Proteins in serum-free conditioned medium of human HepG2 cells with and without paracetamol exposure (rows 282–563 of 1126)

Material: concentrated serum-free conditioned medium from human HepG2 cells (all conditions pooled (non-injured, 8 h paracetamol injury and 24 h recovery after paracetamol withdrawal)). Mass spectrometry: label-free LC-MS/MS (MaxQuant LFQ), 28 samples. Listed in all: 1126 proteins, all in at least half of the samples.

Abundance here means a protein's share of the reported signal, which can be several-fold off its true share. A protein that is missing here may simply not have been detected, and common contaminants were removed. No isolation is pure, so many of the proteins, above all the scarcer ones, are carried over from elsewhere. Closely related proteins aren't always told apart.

Gene name,Accession,Protein,Share (%),Detected in,Known location
PHPT1,Q9NRX4,14 kDa phosphohistidine phosphatase,0.047,26/28,cytoplasm
CMPK1,P30085,UMP-CMP kinase,0.047,28/28,nucleus and cytoplasm
ANP32B,Q92688,Acidic leucine-rich nuclear phosphoprotein 32 family member B,0.047,26/28,nucleus and cytoplasm
IMPDH2,P12268,Inosine-5'-monophosphate dehydrogenase 2,0.046,28/28,cytoplasm and nucleus
PSMB4,P28070,Proteasome subunit beta type-4,0.046,27/28,cytoplasm and nucleus
PLIN3,O60664,Perilipin-3,0.046,28/28,lipid droplet and endosome membrane
PRDX3,P30048,"Thioredoxin-dependent peroxide reductase, mitochondrial",0.046,28/28,mitochondrion and cytoplasm
TIMP2,P16035,Metalloproteinase inhibitor 2,0.045,20/28,secreted
WDR1,O75083,WD repeat-containing protein 1,0.045,28/28,cytoplasm and cytoskeleton
RACK1,P63244,Small ribosomal subunit protein RACK1,0.045,28/28,cell membrane and cytoplasm
CAT,P04040,Catalase,0.044,28/28,peroxisome
CLIC4,Q9Y696,Chloride intracellular channel protein 4,0.044,28/28,cytoplasm and cytoskeleton
SULT1A1/SULT1A2,P50225,Sulfotransferase 1A1,0.044,28/28,cytoplasm
TPP1,O14773,Tripeptidyl-peptidase 1,0.044,27/28,lysosome and melanosome
PHGDH,O43175,D-3-phosphoglycerate dehydrogenase,0.044,28/28,
ACP1,P24666,Low molecular weight phosphotyrosine protein phosphatase,0.043,28/28,cytoplasm
PSMB2,P49721,Proteasome subunit beta type-2,0.043,28/28,cytoplasm and nucleus
LAMC1,P11047,Laminin subunit gamma-1,0.043,28/28,secreted and extracellular space
PSMA2,P25787,Proteasome subunit alpha type-2,0.043,28/28,cytoplasm and nucleus
RPS5,P46782,Small ribosomal subunit protein uS7,0.043,22/28,cytoplasm and nucleus
PAICS,P22234,Bifunctional phosphoribosylaminoimidazole carboxylase/phosphoribosylaminoimidazole succinocarboxamide synthetase,0.043,28/28,
RPL12,P30050,Large ribosomal subunit protein uL11,0.042,28/28,cytoplasm
BCCIP,Q9P287,BRCA2 and CDKN1A-interacting protein,0.042,28/28,nucleus and cytoplasm
CLSTN1,O94985,Calsyntenin-1,0.042,21/28,postsynaptic cell membrane and endoplasmic reticulum
CAPZA1,P52907,F-actin-capping protein subunit alpha-1,0.042,28/28,cytoplasm and cytoskeleton
CLTC,Q00610,Clathrin heavy chain 1,0.042,28/28,cytoplasmic vesicle membrane and membrane
DDX39B,Q13838,Spliceosome RNA helicase DDX39B,0.042,28/28,nucleus and cytoplasm
SPARC,P09486,SPARC,0.042,25/28,secreted and extracellular space
CCT3,P49368,T-complex protein 1 subunit gamma,0.042,28/28,cytoplasm
PCSK9,Q8NBP7,Proprotein convertase subtilisin/kexin type 9,0.042,25/28,cytoplasm and secreted
PPIL1,Q9Y3C6,Peptidyl-prolyl cis-trans isomerase-like 1,0.041,26/28,nucleus
SUB1,P53999,Activated RNA polymerase II transcriptional coactivator p15,0.041,18/28,nucleus
NANS,Q9NR45,N-acetylneuraminate-9-phosphate synthase,0.041,26/28,
TCP1,P17987,T-complex protein 1 subunit alpha,0.041,28/28,cytoplasm and cytosol
GPD1,P21695,"Glycerol-3-phosphate dehydrogenase [NAD(+)], cytoplasmic",0.041,28/28,cytoplasm
VASN,Q6EMK4,Vasorin,0.04,25/28,membrane and secreted
TXNRD1,Q16881,"Thioredoxin reductase 1, cytoplasmic",0.04,28/28,cytoplasm and nucleus
NUDC,Q9Y266,Nuclear migration protein nudC,0.04,28/28,cytoplasm and cytoskeleton
ACY1,Q03154,Aminoacylase-1,0.04,27/28,cytoplasm
EIF4B,P23588,Eukaryotic translation initiation factor 4B,0.04,24/28,
CNBP,P62633,CCHC-type zinc finger nucleic acid binding protein,0.04,27/28,nucleus and cytoplasm
NEU1,Q99519,Sialidase-1,0.04,28/28,lysosome and cell membrane
DDT/DDTL,P30046,D-dopachrome decarboxylase,0.04,28/28,cytoplasm
BTF3,P20290,Transcription factor BTF3,0.039,24/28,cytoplasm and nucleus
PPP2R1A,P30153,Serine/threonine-protein phosphatase 2A 65 kDa regulatory subunit A alpha isoform,0.039,28/28,cytoplasm and nucleus
OAF,Q86UD1,Out at first protein homolog,0.039,25/28,
CCT6A,P40227,T-complex protein 1 subunit zeta,0.039,28/28,cytoplasm
ASS1,P00966,Argininosuccinate synthase,0.039,27/28,cytoplasm and cytosol
VAT1,Q99536,Synaptic vesicle membrane protein VAT-1 homolog,0.039,28/28,cytoplasm and mitochondrion
PYGL,P06737,"Glycogen phosphorylase, liver form",0.039,27/28,cytoplasm and cytosol
EZR,P15311,Ezrin,0.039,28/28,apical cell membrane and cell projection
BPIFB2,Q8N4F0,BPI fold-containing family B member 2,0.039,22/28,secreted
EIF4H,Q15056,Eukaryotic translation initiation factor 4H,0.038,27/28,cytoplasm and perinuclear region
EIF1,P41567,Eukaryotic translation initiation factor 1,0.038,27/28,cytoplasm
SERPINB1,P30740,Leukocyte elastase inhibitor,0.038,28/28,secreted and cytoplasm
NPEPPS,P55786,Puromycin-sensitive aminopeptidase,0.038,28/28,cytoplasm and cytosol
TLN1,Q9Y490,Talin-1,0.038,28/28,cell projection and ruffle membrane
CXCL5,P42830,C-X-C motif chemokine 5,0.038,19/28,secreted
ACLY,P53396,ATP-citrate synthase,0.038,28/28,cytoplasm and cytosol
ADK,P55263,Adenosine kinase,0.038,28/28,nucleus and cytoplasm
TAGLN,Q01995,Transgelin,0.038,28/28,cytoplasm
GARS1,P41250,Glycine--tRNA ligase,0.038,28/28,cytoplasm and cell projection
PRDX5,P30044,"Peroxiredoxin-5, mitochondrial",0.037,26/28,mitochondrion and cytoplasm
ATP5F1B,P06576,"ATP synthase F(1) complex subunit beta, mitochondrial",0.037,28/28,mitochondrion
RPL10A,P62906,Large ribosomal subunit protein uL1,0.037,28/28,cytoplasm
MAT1A,Q00266,S-adenosylmethionine synthase isoform type-1,0.037,28/28,
NUDT5,Q9UKK9,ADP-sugar pyrophosphatase,0.037,26/28,nucleus
HARS1,P12081,"Histidine--tRNA ligase, cytoplasmic",0.037,27/28,cytoplasm
LTA4H,P09960,Leukotriene A-4 hydrolase,0.037,28/28,cytoplasm
CCT8,P50990,T-complex protein 1 subunit theta,0.036,28/28,cytoplasm and cytoskeleton
MARCKS,P29966,Myristoylated alanine-rich C-kinase substrate,0.036,26/28,cell membrane and cytoplasm
NOTUM,Q6P988,Palmitoleoyl-protein carboxylesterase NOTUM,0.035,27/28,secreted
ISOC1,Q96CN7,Isochorismatase domain-containing protein 1,0.035,28/28,
WARS1,P23381,"Tryptophan--tRNA ligase, cytoplasmic",0.035,28/28,cytoplasm
PDXK,O00764,Pyridoxal kinase,0.035,25/28,cytoplasm and cytosol
THBS1,P07996,Thrombospondin-1,0.035,25/28,secreted and cell surface
TSN,Q15631,Translin,0.034,22/28,cytoplasm and nucleus
DCXR,Q7Z4W1,L-xylulose reductase,0.034,27/28,membrane
RAB1A,P62820,Ras-related protein Rab-1A,0.034,26/28,Golgi and endoplasmic reticulum
PRMT1,Q99873,Protein arginine N-methyltransferase 1,0.034,25/28,nucleus and nucleoplasm
UBE2I,P63279,SUMO-conjugating enzyme UBC9,0.034,27/28,nucleus and cytoplasm
CDH1,P12830,Cadherin-1,0.034,27/28,cell junction and adherens junction
DDAH1,O94760,"N(G),N(G)-dimethylarginine dimethylaminohydrolase 1",0.034,28/28,
TPD52L2,O43399,Tumor protein D54,0.034,28/28,
PTK7,Q13308,Inactive tyrosine-protein kinase 7,0.033,28/28,membrane and cell junction
FUCA2,Q9BTY2,Plasma alpha-L-fucosidase,0.033,23/28,secreted
CSRP1,P21291,Cysteine and glycine-rich protein 1,0.033,27/28,nucleus
CTNNB1,P35222,Catenin beta-1,0.033,28/28,cytoplasm and nucleus
RBBP4,Q09028,Histone-binding protein RBBP4,0.033,26/28,nucleus and chromosome
HNRNPA3,P51991,Heterogeneous nuclear ribonucleoprotein A3,0.032,25/28,nucleus
IGF2BP1,Q9NZI8,Insulin-like growth factor 2 mRNA-binding protein 1,0.032,28/28,nucleus and cytoplasm
UBE2D2/UBE2D3,P62837,Ubiquitin-conjugating enzyme E2 D2,0.032,24/28,
VWA1,Q6PCB0,von Willebrand factor A domain-containing protein 1,0.032,20/28,secreted and extracellular space
PSMB5,P28074,Proteasome subunit beta type-5,0.032,27/28,cytoplasm and nucleus
G3BP1,Q13283,Ras GTPase-activating protein-binding protein 1,0.032,26/28,cytoplasm and cytosol
PCBD1,P61457,Pterin-4-alpha-carbinolamine dehydratase,0.032,26/28,cytoplasm and nucleus
DPP3,Q9NY33,Dipeptidyl peptidase 3,0.032,28/28,cytoplasm and cytosol
ACAA2,P42765,"3-ketoacyl-CoA thiolase, mitochondrial",0.032,27/28,mitochondrion
SYNCRIP,O60506,Heterogeneous nuclear ribonucleoprotein Q,0.032,26/28,cytoplasm and microsome
G6PD,P11413,Glucose-6-phosphate 1-dehydrogenase,0.031,28/28,cytoplasm and cytosol
MAPRE1,Q15691,Microtubule-associated protein RP/EB family member 1,0.031,28/28,cytoplasm and cytoskeleton
MAT2A,P31153,S-adenosylmethionine synthase isoform type-2,0.031,25/28,
GSS,P48637,Glutathione synthetase,0.031,26/28,
MAP4,P27816,Microtubule-associated protein 4,0.031,26/28,cytoplasm and cytoskeleton
HSPA9,P38646,"Stress-70 protein, mitochondrial",0.031,28/28,mitochondrion and nucleus
ECHS1,P30084,"Enoyl-CoA hydratase, mitochondrial",0.031,28/28,mitochondrion
PCOLCE,Q15113,Procollagen C-endopeptidase enhancer 1,0.031,22/28,secreted
ANPEP,P15144,Aminopeptidase N,0.031,28/28,cell membrane
SORD,Q00796,Sorbitol dehydrogenase,0.03,26/28,mitochondrion and cell projection
PSMB6,P28072,Proteasome subunit beta type-6,0.03,20/28,cytoplasm and nucleus
ICAM1,P05362,Intercellular adhesion molecule 1,0.03,28/28,membrane
BLVRA,P53004,Biliverdin reductase A,0.029,24/28,cytoplasm and cytosol
HYOU1,Q9Y4L1,Hypoxia up-regulated protein 1,0.029,28/28,endoplasmic reticulum
PSMD11,O00231,26S proteasome non-ATPase regulatory subunit 11,0.029,28/28,nucleus and cytoplasm
PPT1,P50897,Palmitoyl-protein thioesterase 1,0.029,25/28,lysosome and secreted
PFAS,O15067,Phosphoribosylformylglycinamidine synthase,0.029,28/28,cytoplasm
LGMN,Q99538,Legumain,0.029,22/28,lysosome
RPS3,P23396,Small ribosomal subunit protein uS3,0.029,27/28,cytoplasm and nucleus
HGD,Q93099,"Homogentisate 1,2-dioxygenase",0.029,28/28,
APEH,P13798,Acylamino-acid-releasing enzyme,0.029,28/28,cytoplasm
SERPING1,P05155,Plasma protease C1 inhibitor,0.029,22/28,secreted
GANAB,Q14697,Neutral alpha-glucosidase AB,0.029,28/28,endoplasmic reticulum and Golgi
SRP9,P49458,Signal recognition particle 9 kDa protein,0.029,21/28,cytoplasm
UBE2V1,Q13404,Ubiquitin-conjugating enzyme E2 variant 1,0.029,28/28,nucleus
RPL23,P62829,Large ribosomal subunit protein uL14,0.029,18/28,cytoplasm
ABHD14B,Q96IU4,Putative protein-lysine deacylase ABHD14B,0.029,28/28,cytoplasm and nucleus
DSG2,Q14126,Desmoglein-2,0.029,28/28,cell membrane and cell junction
RPS17,P08708,Small ribosomal subunit protein eS17,0.029,20/28,cytoplasm and nucleus
CCT7,Q99832,T-complex protein 1 subunit eta,0.029,28/28,cytoplasm
H4C1,P62805,Histone H4,0.028,26/28,nucleus and chromosome
ILF3,Q12906,Interleukin enhancer-binding factor 3,0.028,28/28,nucleus and nucleolus
EIF2S3/EIF2S3B,P41091,Eukaryotic translation initiation factor 2 subunit 3,0.028,26/28,cytoplasm and cytosol
QSOX1,O00391,Sulfhydryl oxidase 1,0.028,25/28,Golgi and secreted
GAMT,Q14353,Guanidinoacetate N-methyltransferase,0.028,26/28,
CPN1,P15169,Carboxypeptidase N catalytic chain,0.028,25/28,secreted and extracellular space
TXNL1,O43396,Thioredoxin-like protein 1,0.028,27/28,cytoplasm and nucleus
TP53I3,Q53FA7,Quinone oxidoreductase PIG3,0.028,26/28,
ANXA5,P08758,Annexin A5,0.028,24/28,
ACOT1/ACOT2,Q86TX2,Acyl-coenzyme A thioesterase 1,0.028,28/28,cytoplasm and cytosol
KARS1,Q15046,Lysine--tRNA ligase,0.028,28/28,cytoplasm and cytosol
HNRNPL,P14866,Heterogeneous nuclear ribonucleoprotein L,0.027,28/28,nucleus and nucleoplasm
MAN1A1,P33908,"Mannosyl-oligosaccharide 1,2-alpha-mannosidase IA",0.027,26/28,Golgi
ENOPH1,Q9UHY7,Enolase-phosphatase E1,0.027,26/28,cytoplasm and nucleus
COL1A1,P02452,Collagen alpha-1(I) chain,0.027,21/28,secreted and extracellular space
ALDH7A1,P49419,Alpha-aminoadipic semialdehyde dehydrogenase,0.027,28/28,cytoplasm and cytosol
CACYBP,Q9HB71,Calcyclin-binding protein,0.027,23/28,nucleus and cytoplasm
RRBP1,Q9P2E9,Ribosome-binding protein 1,0.027,27/28,endoplasmic reticulum
SND1,Q7KZF4,Staphylococcal nuclease domain-containing protein 1,0.027,28/28,cytoplasm and nucleus
AKR1B1,P15121,Aldo-keto reductase family 1 member B1,0.027,26/28,cytoplasm
F11R,Q9Y624,Junctional adhesion molecule A,0.026,26/28,cell junction and tight junction
SEC31A,O94979,Protein transport protein Sec31A,0.026,27/28,cytoplasm and cytoplasmic vesicle
RAD23B,P54727,UV excision repair protein RAD23 homolog B,0.026,28/28,nucleus and cytoplasm
F10,P00742,Coagulation factor X,0.026,20/28,secreted
CS,O75390,"Citrate synthase, mitochondrial",0.026,26/28,mitochondrion
DDB1,Q16531,DNA damage-binding protein 1,0.026,28/28,cytoplasm and nucleus
XPO1,O14980,Exportin-1,0.026,28/28,cytoplasm and nucleus
MAPK1,P28482,Mitogen-activated protein kinase 1,0.026,23/28,cytoplasm and cytoskeleton
HEXA,P06865,Beta-hexosaminidase subunit alpha,0.026,28/28,lysosome
PPP1CA,P62136,Serine/threonine-protein phosphatase PP1-alpha catalytic subunit,0.026,22/28,cytoplasm and nucleus
HMGA1,P17096,High mobility group protein HMG-I/HMG-Y,0.026,26/28,nucleus and chromosome
CSE1L,P55060,Exportin-2,0.026,28/28,cytoplasm and nucleus
HEXB,P07686,Beta-hexosaminidase subunit beta,0.026,28/28,lysosome and cytoplasmic vesicle
CRYL1,Q9Y2S2,Lambda-crystallin homolog,0.026,27/28,cytoplasm
U2AF2,P26368,Splicing factor U2AF 65 kDa subunit,0.026,26/28,nucleus
CIRBP,Q14011,Cold-inducible RNA-binding protein,0.026,19/28,nucleus and nucleoplasm
ECH1,Q13011,"Delta(3,5)-Delta(2,4)-dienoyl-CoA isomerase, mitochondrial",0.026,25/28,mitochondrion and peroxisome
PGM1,P36871,Phosphoglucomutase-1,0.026,28/28,cytoplasm
PGLS,O95336,6-phosphogluconolactonase,0.025,25/28,cytoplasm
RPL23A,P62750,Large ribosomal subunit protein uL23,0.025,23/28,cytoplasm and nucleus
RPS10,F6U211,Small ribosomal subunit protein eS10,0.025,24/28,
ACAA1,P09110,"3-ketoacyl-CoA thiolase, peroxisomal",0.025,27/28,peroxisome
HNRNPU,Q00839,Heterogeneous nuclear ribonucleoprotein U,0.025,27/28,nucleus and chromosome
ABAT,P80404,"4-aminobutyrate aminotransferase, mitochondrial",0.025,28/28,mitochondrion
GLRX3,O76003,Glutaredoxin-3,0.025,27/28,cytoplasm and cytosol
RARRES2,Q99969,Retinoic acid receptor responder protein 2,0.025,24/28,secreted
GFPT1,Q06210,Glutamine--fructose-6-phosphate aminotransferase [isomerizing] 1,0.025,28/28,
EML4,Q9HC35,Echinoderm microtubule-associated protein-like 4,0.025,26/28,cytoplasm and cytoskeleton
TPT1,P13693,Translationally-controlled tumor protein,0.025,26/28,cytoplasm
CRYZ,Q08257,Quinone oxidoreductase,0.024,25/28,cytoplasm
PRSS8,Q16651,Prostasin,0.024,27/28,cell membrane and secreted
ARPC1B,O15143,Actin-related protein 2/3 complex subunit 1B,0.024,27/28,cytoplasm and cytoskeleton
EIF2S1,P05198,Eukaryotic translation initiation factor 2 subunit 1,0.024,26/28,cytoplasm and stress granule
NAP1L4,Q99733,Nucleosome assembly protein 1-like 4,0.024,28/28,nucleus and cytoplasm
NUTF2,P61970,Nuclear transport factor 2,0.024,24/28,cytoplasm and cytosol
PSMD4,P55036,26S proteasome non-ATPase regulatory subunit 4,0.024,28/28,
PSMB3,P49720,Proteasome subunit beta type-3,0.024,25/28,cytoplasm and nucleus
MVD,P53602,Diphosphomevalonate decarboxylase,0.024,21/28,cytoplasm
HNRNPAB,Q99729,Heterogeneous nuclear ribonucleoprotein A/B,0.024,27/28,nucleus and cytoplasm
PFN2,G5E9Q6,Profilin,0.024,21/28,
OTUB1,Q96FW1,Ubiquitin thioesterase OTUB1,0.024,28/28,cytoplasm
SMOC1,Q9H4F8,SPARC-related modular calcium-binding protein 1,0.024,22/28,secreted and extracellular space
C11orf54,Q9H0W9,Ester hydrolase C11orf54,0.024,24/28,nucleus and cytoplasm
APOM,O95445,Apolipoprotein M,0.024,14/28,secreted
RNPEP,Q9H4A4,Aminopeptidase B,0.024,25/28,secreted
PYM1,Q9BRP8,Partner of Y14 and mago,0.024,27/28,cytoplasm and nucleus
PSMD2,Q13200,26S proteasome non-ATPase regulatory subunit 2,0.024,27/28,
APOA4,P06727,Apolipoprotein A-IV,0.024,27/28,secreted
VCL,P18206,Vinculin,0.024,28/28,cell membrane and cell junction
PROS1,P07225,Vitamin K-dependent protein S,0.024,24/28,secreted
PRDX4,Q13162,Peroxiredoxin-4,0.023,27/28,cytoplasm and endoplasmic reticulum
ASL,P04424,Argininosuccinate lyase,0.023,24/28,
ALYREF,Q86V81,THO complex subunit 4,0.023,24/28,nucleus and cytoplasm
ST6GAL1,P15907,"Beta-galactoside alpha-2,6-sialyltransferase 1",0.023,27/28,Golgi and secreted
UBE2K,P61086,Ubiquitin-conjugating enzyme E2 K,0.023,21/28,cytoplasm
CAPRIN1,Q14444,Caprin-1,0.023,22/28,cytoplasm and cytoplasmic ribonucleoprotein granule
SAE1,Q9UBE0,SUMO-activating enzyme subunit 1,0.023,22/28,nucleus
ARPC3,O15145,Actin-related protein 2/3 complex subunit 3,0.023,23/28,cytoplasm and cytoskeleton
HPR,P00739,Haptoglobin-related protein,0.023,24/28,secreted
PPP1R7,Q15435,Protein phosphatase 1 regulatory subunit 7,0.023,26/28,nucleus
STMN1,P16949,Stathmin,0.023,25/28,cytoplasm and cytoskeleton
HSPH1,Q92598,Heat shock protein 105 kDa,0.023,28/28,cytoplasm
DPYSL2,Q16555,Dihydropyrimidinase-related protein 2,0.023,28/28,cytoplasm and cytosol
HDGF,P51858,Hepatoma-derived growth factor,0.023,26/28,nucleus and cytoplasm
CPVL,Q9H3G5,Probable serine carboxypeptidase CPVL,0.023,26/28,
NAP1L1,P55209,Nucleosome assembly protein 1-like 1,0.023,20/28,nucleus and melanosome
STRAP,Q9Y3F4,Serine-threonine kinase receptor-associated protein,0.023,28/28,cytoplasm and nucleus
F7,P08709,Coagulation factor VII,0.023,19/28,secreted
CRIM1,Q9NZV1,Cysteine-rich motor neuron 1 protein,0.022,24/28,secreted and cell membrane
USP14,P54578,Ubiquitin carboxyl-terminal hydrolase 14,0.022,27/28,cytoplasm and cell membrane
CBR1,P16152,Carbonyl reductase [NADPH] 1,0.022,27/28,cytoplasm
C1R,P00736,Complement C1r subcomponent,0.022,21/28,secreted and cell surface
PLPBP,O94903,Pyridoxal phosphate homeostasis protein,0.022,24/28,
ELAVL1,Q15717,ELAV-like protein 1,0.022,27/28,cytoplasm and nucleus
SNU13,P55769,NHP2-like protein 1,0.022,21/28,nucleus and nucleolus
F5,P12259,Coagulation factor V,0.022,26/28,secreted
MINPP1,Q9UNW1,Multiple inositol polyphosphate phosphatase 1,0.022,26/28,endoplasmic reticulum and secreted
LAMA5,O15230,Laminin subunit alpha-5,0.022,24/28,secreted and extracellular space
TWF2,Q6IBS0,Twinfilin-2,0.022,25/28,cytoplasm and cytoskeleton
ARMT1,Q9H993,Damage-control phosphatase ARMT1,0.022,24/28,
CCT4,P50991,T-complex protein 1 subunit delta,0.022,28/28,cytoplasm and melanosome
PTPRF,P10586,Receptor-type tyrosine-protein phosphatase F,0.022,28/28,membrane
DAZAP1,Q96EP5,DAZ-associated protein 1,0.022,21/28,cytoplasm and nucleus
NASP,P49321,Nuclear autoantigenic sperm protein,0.022,27/28,cytoplasm and nucleus
TSNAX,Q99598,Translin-associated protein X,0.022,27/28,cytoplasm and perinuclear region
ILF2,Q12905,Interleukin enhancer-binding factor 2,0.022,28/28,nucleus and nucleolus
FSTL3,O95633,Follistatin-related protein 3,0.021,19/28,secreted and nucleus
LMNB1,P20700,Lamin-B1,0.021,27/28,nucleus
ALDH2,P05091,"Aldehyde dehydrogenase, mitochondrial",0.021,27/28,mitochondrion
MTAP,Q13126,S-methyl-5'-thioadenosine phosphorylase,0.021,20/28,cytoplasm and nucleus
VPS35,Q96QK1,Vacuolar protein sorting-associated protein 35,0.021,28/28,cytoplasm and membrane
PLBD2,Q8NHP8,Putative phospholipase B-like 2,0.021,24/28,lysosome
CAPZA2,P47755,F-actin-capping protein subunit alpha-2,0.021,24/28,
CTTN,Q14247,Src substrate cortactin,0.021,27/28,cytoplasm and cytoskeleton
PYGB,P11216,"Glycogen phosphorylase, brain form",0.021,27/28,
CDV3,Q9UKY7,Protein CDV3 homolog,0.021,27/28,cytoplasm
APLP2,Q06481,Amyloid beta precursor like protein 2,0.021,18/28,cell membrane and nucleus
RBBP9,O75884,Serine hydrolase RBBP9,0.021,25/28,
SULT2A1,Q06520,Sulfotransferase 2A1,0.021,26/28,cytoplasm
ATP6V1A,P38606,V-type proton ATPase catalytic subunit A,0.021,26/28,cytoplasm and cytosol
RPS14,P62263,Small ribosomal subunit protein uS11,0.021,18/28,cytoplasm and nucleus
ATRN,O75882,Attractin,0.021,26/28,cell membrane and secreted
CADM1,Q9BY67,Cell adhesion molecule 1,0.021,26/28,cell membrane and synapse
PSME3,P61289,Proteasome activator complex subunit 3,0.021,28/28,nucleus and cytoplasm
PCYT2,Q99447,Ethanolamine-phosphate cytidylyltransferase,0.021,28/28,
UGP2,Q16851,UTP--glucose-1-phosphate uridylyltransferase,0.02,28/28,cytoplasm
TBCA,O75347,Tubulin-specific chaperone A,0.02,27/28,cytoplasm and cytoskeleton
AKR7A2,O43488,Aflatoxin B1 aldehyde reductase member 2,0.02,23/28,mitochondrion and Golgi
CCN1,O00622,CCN family member 1,0.02,19/28,secreted
MANF,P55145,Mesencephalic astrocyte-derived neurotrophic factor,0.02,27/28,secreted and endoplasmic reticulum
UROD,P06132,Uroporphyrinogen decarboxylase,0.02,25/28,cytoplasm and cytosol
LMAN2,Q12907,Vesicular integral-membrane protein VIP36,0.02,28/28,endoplasmic reticulum and Golgi
COPG1,Q9Y678,Coatomer subunit gamma-1,0.02,28/28,cytoplasm and Golgi
CDC37,Q16543,Hsp90 co-chaperone Cdc37,0.02,24/28,cytoplasm
DNPEP,Q9ULA0,Aspartyl aminopeptidase,0.02,27/28,cytoplasm
RPS20,P60866,Small ribosomal subunit protein uS10,0.019,26/28,cytoplasm
GGCT,O75223,Gamma-glutamylcyclotransferase,0.019,18/28,
AK1,P00568,Adenylate kinase isoenzyme 1,0.019,22/28,cytoplasm
ADH6,P28332,Alcohol dehydrogenase 6,0.019,26/28,cytoplasm
GRHPR,Q9UBQ7,Glyoxylate reductase/hydroxypyruvate reductase,0.019,21/28,
SRM,P19623,Spermidine synthase,0.019,24/28,
BTF3L4,Q96K17,Transcription factor BTF3 homolog 4,0.019,25/28,
GM2A,P17900,Ganglioside GM2 activator,0.019,20/28,lysosome
BLMH,Q13867,Bleomycin hydrolase,0.019,23/28,cytoplasm and cytoplasmic granule
ARPC5,O15511,Actin-related protein 2/3 complex subunit 5,0.019,23/28,cytoplasm and cytoskeleton
NUDT21,O43809,Cleavage and polyadenylation specificity factor subunit 5,0.019,27/28,nucleus and cytoplasm
CIAPIN1,Q6FI81,Anamorsin,0.019,25/28,cytoplasm and nucleus
CLSTN3,Q9BQT9,Calsyntenin-3,0.019,21/28,postsynaptic cell membrane and endoplasmic reticulum
FGB,P02675,Fibrinogen beta chain,0.019,27/28,secreted
APP,P05067,Amyloid-beta precursor protein,0.019,24/28,cell membrane and membrane
RNASET2,O00584,Ribonuclease T2,0.019,27/28,secreted and lysosome
PLOD3,O60568,Multifunctional procollagen lysine hydroxylase and glycosyltransferase LH3,0.019,26/28,rough endoplasmic reticulum and endoplasmic reticulum
TCEA1,P23193,Transcription elongation factor A protein 1,0.019,28/28,nucleus